## AKAP1 – A-kinase anchoring protein 1, Chlorocebus sabaeus

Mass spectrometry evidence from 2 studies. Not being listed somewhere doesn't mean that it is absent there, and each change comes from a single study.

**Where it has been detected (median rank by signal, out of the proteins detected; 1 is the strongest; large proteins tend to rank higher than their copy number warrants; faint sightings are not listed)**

- Vero E6 cells (Chlorocebus sabaeus with Severe acute respiratory syndrome coronavirus 2); no. 2100 of 6100 (1 study)
- Vero E6 cells; no. 2100 of 6100 (1 study)
- COS-7 cells; no. 5100 of 7900 (1 study)